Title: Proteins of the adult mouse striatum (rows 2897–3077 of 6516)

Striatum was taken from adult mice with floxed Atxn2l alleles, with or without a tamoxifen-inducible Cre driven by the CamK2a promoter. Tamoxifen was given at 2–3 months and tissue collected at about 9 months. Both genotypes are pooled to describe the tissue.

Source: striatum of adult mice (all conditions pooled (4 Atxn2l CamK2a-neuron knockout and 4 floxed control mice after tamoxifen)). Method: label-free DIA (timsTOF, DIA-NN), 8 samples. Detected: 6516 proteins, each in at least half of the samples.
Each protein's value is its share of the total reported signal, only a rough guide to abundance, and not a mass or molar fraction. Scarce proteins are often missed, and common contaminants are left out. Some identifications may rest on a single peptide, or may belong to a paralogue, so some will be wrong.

{"rank": 2897, "gene": "DMD", "protein name": "", "amount (ppm)": 34, "detected in": "8/8"}
{"rank": 2898, "gene": "CMIP", "protein name": "", "amount (ppm)": 34, "detected in": "8/8"}
{"rank": 2899, "gene": "NIBAN2", "protein name": "", "amount (ppm)": 34, "detected in": "8/8"}
{"rank": 2900, "gene": "ATAD3A", "protein name": "", "amount (ppm)": 34, "detected in": "8/8"}
{"rank": 2901, "gene": "ANKRD46", "protein name": "", "amount (ppm)": 34, "detected in": "8/8"}
{"rank": 2902, "gene": "VPS28", "protein name": "", "amount (ppm)": 34, "detected in": "8/8"}
{"rank": 2903, "gene": "HOOK1", "protein name": "", "amount (ppm)": 34, "detected in": "8/8"}
{"rank": 2904, "gene": "WWP1", "protein name": "", "amount (ppm)": 34, "detected in": "8/8"}
{"rank": 2905, "gene": "HECW2", "protein name": "", "amount (ppm)": 34, "detected in": "8/8"}
{"rank": 2906, "gene": "ENPP2", "protein name": "", "amount (ppm)": 34, "detected in": "8/8"}
{"rank": 2907, "gene": "NELL2", "protein name": "", "amount (ppm)": 34, "detected in": "8/8"}
{"rank": 2908, "gene": "PFKFB2", "protein name": "", "amount (ppm)": 34, "detected in": "8/8"}
{"rank": 2909, "gene": "ACYP2", "protein name": "", "amount (ppm)": 34, "detected in": "7/8"}
{"rank": 2910, "gene": "IQCB1", "protein name": "", "amount (ppm)": 34, "detected in": "8/8"}
{"rank": 2911, "gene": "NUP62", "protein name": "", "amount (ppm)": 34, "detected in": "8/8"}
{"rank": 2912, "gene": "MTURN", "protein name": "", "amount (ppm)": 34, "detected in": "7/8"}
{"rank": 2913, "gene": "BRCC3", "protein name": "", "amount (ppm)": 34, "detected in": "8/8"}
{"rank": 2914, "gene": "MEF2D", "protein name": "", "amount (ppm)": 33, "detected in": "8/8"}
{"rank": 2915, "gene": "SKIC8", "protein name": "", "amount (ppm)": 33, "detected in": "8/8"}
{"rank": 2916, "gene": "CPNE9", "protein name": "", "amount (ppm)": 33, "detected in": "8/8"}
{"rank": 2917, "gene": "CTSZ", "protein name": "", "amount (ppm)": 33, "detected in": "8/8"}
{"rank": 2918, "gene": "CSNK1D", "protein name": "", "amount (ppm)": 33, "detected in": "8/8"}
{"rank": 2919, "gene": "GPCPD1", "protein name": "", "amount (ppm)": 33, "detected in": "8/8"}
{"rank": 2920, "gene": "PRORSD1P", "protein name": "", "amount (ppm)": 33, "detected in": "8/8"}
{"rank": 2921, "gene": "GYG1", "protein name": "", "amount (ppm)": 33, "detected in": "8/8"}
{"rank": 2922, "gene": "KATNAL2", "protein name": "", "amount (ppm)": 33, "detected in": "4/8"}
{"rank": 2923, "gene": "AKR1B15", "protein name": "", "amount (ppm)": 33, "detected in": "8/8"}
{"rank": 2924, "gene": "SART1", "protein name": "", "amount (ppm)": 33, "detected in": "8/8"}
{"rank": 2925, "gene": "LCLAT1", "protein name": "", "amount (ppm)": 33, "detected in": "7/8"}
{"rank": 2926, "gene": "GSS", "protein name": "", "amount (ppm)": 33, "detected in": "8/8"}
{"rank": 2927, "gene": "AKAP10", "protein name": "", "amount (ppm)": 33, "detected in": "8/8"}
{"rank": 2928, "gene": "CHL1", "protein name": "", "amount (ppm)": 33, "detected in": "8/8"}
{"rank": 2929, "gene": "PCBP3", "protein name": "", "amount (ppm)": 33, "detected in": "8/8"}
{"rank": 2930, "gene": "ATG5", "protein name": "", "amount (ppm)": 33, "detected in": "8/8"}
{"rank": 2931, "gene": "PHF6", "protein name": "", "amount (ppm)": 33, "detected in": "8/8"}
{"rank": 2932, "gene": "UQCC2", "protein name": "", "amount (ppm)": 33, "detected in": "8/8"}
{"rank": 2933, "gene": "DAGLA", "protein name": "", "amount (ppm)": 33, "detected in": "8/8"}
{"rank": 2934, "gene": "SLC9A6", "protein name": "", "amount (ppm)": 33, "detected in": "8/8"}
{"rank": 2935, "gene": "QRSL1", "protein name": "", "amount (ppm)": 33, "detected in": "8/8"}
{"rank": 2936, "gene": "TUBGCP3", "protein name": "", "amount (ppm)": 33, "detected in": "8/8"}
{"rank": 2937, "gene": "HECW1", "protein name": "", "amount (ppm)": 33, "detected in": "8/8"}
{"rank": 2938, "gene": "DNAJB14", "protein name": "", "amount (ppm)": 33, "detected in": "8/8"}
{"rank": 2939, "gene": "JAK1", "protein name": "", "amount (ppm)": 33, "detected in": "8/8"}
{"rank": 2940, "gene": "TBPL1", "protein name": "", "amount (ppm)": 33, "detected in": "8/8"}
{"rank": 2941, "gene": "ZPR1", "protein name": "", "amount (ppm)": 33, "detected in": "8/8"}
{"rank": 2942, "gene": "TNFAIP8L3", "protein name": "", "amount (ppm)": 33, "detected in": "8/8"}
{"rank": 2943, "gene": "KCNIP2", "protein name": "", "amount (ppm)": 33, "detected in": "8/8"}
{"rank": 2944, "gene": "NEO1", "protein name": "", "amount (ppm)": 33, "detected in": "8/8"}
{"rank": 2945, "gene": "C1QL3", "protein name": "", "amount (ppm)": 33, "detected in": "8/8"}
{"rank": 2946, "gene": "MAPK8IP1", "protein name": "", "amount (ppm)": 33, "detected in": "8/8"}
{"rank": 2947, "gene": "HDAC1", "protein name": "", "amount (ppm)": 33, "detected in": "8/8"}
{"rank": 2948, "gene": "PDS5B", "protein name": "", "amount (ppm)": 33, "detected in": "8/8"}
{"rank": 2949, "gene": "MAGI3", "protein name": "", "amount (ppm)": 33, "detected in": "8/8"}
{"rank": 2950, "gene": "NKIRAS1", "protein name": "", "amount (ppm)": 33, "detected in": "8/8"}
{"rank": 2951, "gene": "UBAC1", "protein name": "", "amount (ppm)": 33, "detected in": "8/8"}
{"rank": 2952, "gene": "TDRKH", "protein name": "", "amount (ppm)": 33, "detected in": "8/8"}
{"rank": 2953, "gene": "LRRC4B", "protein name": "", "amount (ppm)": 32, "detected in": "8/8"}
{"rank": 2954, "gene": "STUM", "protein name": "", "amount (ppm)": 32, "detected in": "6/8"}
{"rank": 2955, "gene": "CNOT4", "protein name": "", "amount (ppm)": 32, "detected in": "8/8"}
{"rank": 2956, "gene": "GORASP2", "protein name": "", "amount (ppm)": 32, "detected in": "8/8"}
{"rank": 2957, "gene": "GSDME", "protein name": "", "amount (ppm)": 32, "detected in": "8/8"}
{"rank": 2958, "gene": "SYT12", "protein name": "", "amount (ppm)": 32, "detected in": "8/8"}
{"rank": 2959, "gene": "CRTAC1", "protein name": "", "amount (ppm)": 32, "detected in": "8/8"}
{"rank": 2960, "gene": "MIGA2", "protein name": "", "amount (ppm)": 32, "detected in": "8/8"}
{"rank": 2961, "gene": "DOCK10", "protein name": "", "amount (ppm)": 32, "detected in": "8/8"}
{"rank": 2962, "gene": "GPX1", "protein name": "", "amount (ppm)": 32, "detected in": "7/8"}
{"rank": 2963, "gene": "GCN1", "protein name": "", "amount (ppm)": 32, "detected in": "8/8"}
{"rank": 2964, "gene": "FBXO41", "protein name": "", "amount (ppm)": 32, "detected in": "8/8"}
{"rank": 2965, "gene": "CUTC", "protein name": "", "amount (ppm)": 32, "detected in": "8/8"}
{"rank": 2966, "gene": "RPA1", "protein name": "", "amount (ppm)": 32, "detected in": "8/8"}
{"rank": 2967, "gene": "FGA", "protein name": "", "amount (ppm)": 32, "detected in": "8/8"}
{"rank": 2968, "gene": "PKIA", "protein name": "", "amount (ppm)": 32, "detected in": "8/8"}
{"rank": 2969, "gene": "FYTTD1", "protein name": "", "amount (ppm)": 32, "detected in": "8/8"}
{"rank": 2970, "gene": "CARM1", "protein name": "", "amount (ppm)": 32, "detected in": "8/8"}
{"rank": 2971, "gene": "PRKAA1", "protein name": "", "amount (ppm)": 32, "detected in": "8/8"}
{"rank": 2972, "gene": "DNAJC7", "protein name": "", "amount (ppm)": 32, "detected in": "8/8"}
{"rank": 2973, "gene": "SV2C", "protein name": "", "amount (ppm)": 32, "detected in": "8/8"}
{"rank": 2974, "gene": "FBL", "protein name": "", "amount (ppm)": 32, "detected in": "8/8"}
{"rank": 2975, "gene": "UBE4B", "protein name": "", "amount (ppm)": 32, "detected in": "8/8"}
{"rank": 2976, "gene": "EIF5B", "protein name": "", "amount (ppm)": 32, "detected in": "8/8"}
{"rank": 2977, "gene": "BUD31", "protein name": "", "amount (ppm)": 32, "detected in": "8/8"}
{"rank": 2978, "gene": "ATP13A1", "protein name": "", "amount (ppm)": 32, "detected in": "8/8"}
{"rank": 2979, "gene": "PRRC2A", "protein name": "", "amount (ppm)": 32, "detected in": "8/8"}
{"rank": 2980, "gene": "SLC25A23", "protein name": "", "amount (ppm)": 32, "detected in": "8/8"}
{"rank": 2981, "gene": "NAA30", "protein name": "", "amount (ppm)": 32, "detected in": "8/8"}
{"rank": 2982, "gene": "SMG7", "protein name": "", "amount (ppm)": 32, "detected in": "8/8"}
{"rank": 2983, "gene": "SELENOF", "protein name": "", "amount (ppm)": 32, "detected in": "8/8"}
{"rank": 2984, "gene": "USP32", "protein name": "", "amount (ppm)": 32, "detected in": "8/8"}
{"rank": 2985, "gene": "USP19", "protein name": "", "amount (ppm)": 32, "detected in": "8/8"}
{"rank": 2986, "gene": "DYRK1A", "protein name": "", "amount (ppm)": 32, "detected in": "8/8"}
{"rank": 2987, "gene": "TRAPPC8", "protein name": "", "amount (ppm)": 32, "detected in": "8/8"}
{"rank": 2988, "gene": "PTPMT1", "protein name": "", "amount (ppm)": 32, "detected in": "8/8"}
{"rank": 2989, "gene": "HAPLN2", "protein name": "", "amount (ppm)": 32, "detected in": "8/8"}
{"rank": 2990, "gene": "PLD3", "protein name": "", "amount (ppm)": 32, "detected in": "8/8"}
{"rank": 2991, "gene": "SCOC", "protein name": "", "amount (ppm)": 32, "detected in": "8/8"}
{"rank": 2992, "gene": "RBM25", "protein name": "", "amount (ppm)": 32, "detected in": "8/8"}
{"rank": 2993, "gene": "PALM", "protein name": "", "amount (ppm)": 32, "detected in": "8/8"}
{"rank": 2994, "gene": "HSPG2", "protein name": "", "amount (ppm)": 32, "detected in": "8/8"}
{"rank": 2995, "gene": "EIF1B", "protein name": "", "amount (ppm)": 32, "detected in": "8/8"}
{"rank": 2996, "gene": "CLIP3", "protein name": "", "amount (ppm)": 32, "detected in": "8/8"}
{"rank": 2997, "gene": "SNX32", "protein name": "", "amount (ppm)": 31, "detected in": "8/8"}
{"rank": 2998, "gene": "JUP", "protein name": "", "amount (ppm)": 31, "detected in": "8/8"}
{"rank": 2999, "gene": "TPH2", "protein name": "", "amount (ppm)": 31, "detected in": "8/8"}
{"rank": 3000, "gene": "PUM2", "protein name": "", "amount (ppm)": 31, "detected in": "8/8"}
{"rank": 3001, "gene": "ASPH", "protein name": "", "amount (ppm)": 31, "detected in": "8/8"}
{"rank": 3002, "gene": "STAT3", "protein name": "", "amount (ppm)": 31, "detected in": "8/8"}
{"rank": 3003, "gene": "NEBL", "protein name": "", "amount (ppm)": 31, "detected in": "8/8"}
{"rank": 3004, "gene": "ACBD5", "protein name": "", "amount (ppm)": 31, "detected in": "8/8"}
{"rank": 3005, "gene": "CYTH2", "protein name": "", "amount (ppm)": 31, "detected in": "8/8"}
{"rank": 3006, "gene": "MEMO1", "protein name": "", "amount (ppm)": 31, "detected in": "8/8"}
{"rank": 3007, "gene": "KAZN", "protein name": "", "amount (ppm)": 31, "detected in": "8/8"}
{"rank": 3008, "gene": "ARIH2", "protein name": "", "amount (ppm)": 31, "detected in": "8/8"}
{"rank": 3009, "gene": "PAPSS1", "protein name": "", "amount (ppm)": 31, "detected in": "8/8"}
{"rank": 3010, "gene": "BPNT2", "protein name": "", "amount (ppm)": 31, "detected in": "8/8"}
{"rank": 3011, "gene": "AP4B1", "protein name": "", "amount (ppm)": 31, "detected in": "6/8"}
{"rank": 3012, "gene": "ZMPSTE24", "protein name": "", "amount (ppm)": 31, "detected in": "8/8"}
{"rank": 3013, "gene": "LIMK1", "protein name": "", "amount (ppm)": 31, "detected in": "8/8"}
{"rank": 3014, "gene": "RPRD2", "protein name": "", "amount (ppm)": 31, "detected in": "8/8"}
{"rank": 3015, "gene": "TJP3", "protein name": "", "amount (ppm)": 31, "detected in": "7/8"}
{"rank": 3016, "gene": "PJA2", "protein name": "", "amount (ppm)": 31, "detected in": "8/8"}
{"rank": 3017, "gene": "SEC63", "protein name": "", "amount (ppm)": 31, "detected in": "8/8"}
{"rank": 3018, "gene": "SUGP2", "protein name": "", "amount (ppm)": 31, "detected in": "8/8"}
{"rank": 3019, "gene": "IP6K1", "protein name": "", "amount (ppm)": 31, "detected in": "8/8"}
{"rank": 3020, "gene": "KCND3", "protein name": "", "amount (ppm)": 31, "detected in": "8/8"}
{"rank": 3021, "gene": "CDC73", "protein name": "", "amount (ppm)": 31, "detected in": "8/8"}
{"rank": 3022, "gene": "NARS2", "protein name": "", "amount (ppm)": 31, "detected in": "8/8"}
{"rank": 3023, "gene": "TNPO2", "protein name": "", "amount (ppm)": 31, "detected in": "8/8"}
{"rank": 3024, "gene": "MTX1", "protein name": "", "amount (ppm)": 31, "detected in": "8/8"}
{"rank": 3025, "gene": "MSRB2", "protein name": "", "amount (ppm)": 31, "detected in": "8/8"}
{"rank": 3026, "gene": "MTDH", "protein name": "", "amount (ppm)": 31, "detected in": "8/8"}
{"rank": 3027, "gene": "PDLIM5", "protein name": "", "amount (ppm)": 31, "detected in": "8/8"}
{"rank": 3028, "gene": "MDGA2", "protein name": "", "amount (ppm)": 31, "detected in": "8/8"}
{"rank": 3029, "gene": "CAD", "protein name": "", "amount (ppm)": 31, "detected in": "8/8"}
{"rank": 3030, "gene": "SLC25A19", "protein name": "", "amount (ppm)": 31, "detected in": "8/8"}
{"rank": 3031, "gene": "CTR9", "protein name": "", "amount (ppm)": 31, "detected in": "8/8"}
{"rank": 3032, "gene": "STX5", "protein name": "", "amount (ppm)": 31, "detected in": "8/8"}
{"rank": 3033, "gene": "NUP155", "protein name": "", "amount (ppm)": 31, "detected in": "8/8"}
{"rank": 3034, "gene": "PALS1", "protein name": "", "amount (ppm)": 31, "detected in": "8/8"}
{"rank": 3035, "gene": "CCDC85C", "protein name": "", "amount (ppm)": 31, "detected in": "8/8"}
{"rank": 3036, "gene": "CTPS2", "protein name": "", "amount (ppm)": 30, "detected in": "8/8"}
{"rank": 3037, "gene": "NT5M", "protein name": "", "amount (ppm)": 30, "detected in": "8/8"}
{"rank": 3038, "gene": "NAV1", "protein name": "", "amount (ppm)": 30, "detected in": "8/8"}
{"rank": 3039, "gene": "CEP170B", "protein name": "Centrosomal protein 170B", "amount (ppm)": 30, "detected in": "8/8"}
{"rank": 3040, "gene": "PPP4R4", "protein name": "", "amount (ppm)": 30, "detected in": "8/8"}
{"rank": 3041, "gene": "MTA1", "protein name": "", "amount (ppm)": 30, "detected in": "8/8"}
{"rank": 3042, "gene": "ITCH", "protein name": "", "amount (ppm)": 30, "detected in": "8/8"}
{"rank": 3043, "gene": "PRRC2C", "protein name": "", "amount (ppm)": 30, "detected in": "8/8"}
{"rank": 3044, "gene": "TH", "protein name": "", "amount (ppm)": 30, "detected in": "7/8"}
{"rank": 3045, "gene": "DIP2A", "protein name": "", "amount (ppm)": 30, "detected in": "8/8"}
{"rank": 3046, "gene": "TACC2", "protein name": "", "amount (ppm)": 30, "detected in": "8/8"}
{"rank": 3047, "gene": "PTPRR", "protein name": "", "amount (ppm)": 30, "detected in": "7/8"}
{"rank": 3048, "gene": "LAMA1", "protein name": "", "amount (ppm)": 30, "detected in": "8/8"}
{"rank": 3049, "gene": "TMED5", "protein name": "", "amount (ppm)": 30, "detected in": "8/8"}
{"rank": 3050, "gene": "SPAG7", "protein name": "", "amount (ppm)": 30, "detected in": "8/8"}
{"rank": 3051, "gene": "MRPL43", "protein name": "", "amount (ppm)": 30, "detected in": "8/8"}
{"rank": 3052, "gene": "SLC24A3", "protein name": "", "amount (ppm)": 30, "detected in": "8/8"}
{"rank": 3053, "gene": "CAB39L", "protein name": "", "amount (ppm)": 30, "detected in": "8/8"}
{"rank": 3054, "gene": "UBE2L3", "protein name": "", "amount (ppm)": 30, "detected in": "8/8"}
{"rank": 3055, "gene": "CLUH", "protein name": "", "amount (ppm)": 30, "detected in": "8/8"}
{"rank": 3056, "gene": "GABRA2", "protein name": "", "amount (ppm)": 30, "detected in": "8/8"}
{"rank": 3057, "gene": "IGSF21", "protein name": "", "amount (ppm)": 30, "detected in": "8/8"}
{"rank": 3058, "gene": "FN1", "protein name": "", "amount (ppm)": 30, "detected in": "8/8"}
{"rank": 3059, "gene": "SCRN3", "protein name": "", "amount (ppm)": 30, "detected in": "7/8"}
{"rank": 3060, "gene": "PSMG1", "protein name": "", "amount (ppm)": 30, "detected in": "7/8"}
{"rank": 3061, "gene": "PPIL1", "protein name": "", "amount (ppm)": 30, "detected in": "8/8"}
{"rank": 3062, "gene": "TRPM3", "protein name": "", "amount (ppm)": 30, "detected in": "8/8"}
{"rank": 3063, "gene": "GOLM2", "protein name": "", "amount (ppm)": 30, "detected in": "8/8"}
{"rank": 3064, "gene": "SPG7", "protein name": "", "amount (ppm)": 30, "detected in": "8/8"}
{"rank": 3065, "gene": "VPS37B", "protein name": "", "amount (ppm)": 30, "detected in": "8/8"}
{"rank": 3066, "gene": "ZC3H4", "protein name": "", "amount (ppm)": 30, "detected in": "8/8"}
{"rank": 3067, "gene": "PEX5", "protein name": "", "amount (ppm)": 30, "detected in": "8/8"}
{"rank": 3068, "gene": "VPS35L", "protein name": "", "amount (ppm)": 30, "detected in": "8/8"}
{"rank": 3069, "gene": "CFDP1", "protein name": "", "amount (ppm)": 30, "detected in": "8/8"}
{"rank": 3070, "gene": "YES1", "protein name": "", "amount (ppm)": 30, "detected in": "8/8"}
{"rank": 3071, "gene": "SRSF6", "protein name": "", "amount (ppm)": 30, "detected in": "8/8"}
{"rank": 3072, "gene": "SSRP1", "protein name": "", "amount (ppm)": 30, "detected in": "8/8"}
{"rank": 3073, "gene": "ROCK1", "protein name": "", "amount (ppm)": 30, "detected in": "8/8"}
{"rank": 3074, "gene": "SON", "protein name": "", "amount (ppm)": 30, "detected in": "8/8"}
{"rank": 3075, "gene": "ASPHD2", "protein name": "", "amount (ppm)": 30, "detected in": "8/8"}
{"rank": 3076, "gene": "TMX3", "protein name": "", "amount (ppm)": 30, "detected in": "8/8"}
{"rank": 3077, "gene": "TMSB4X", "protein name": "", "amount (ppm)": 30, "detected in": "8/8"}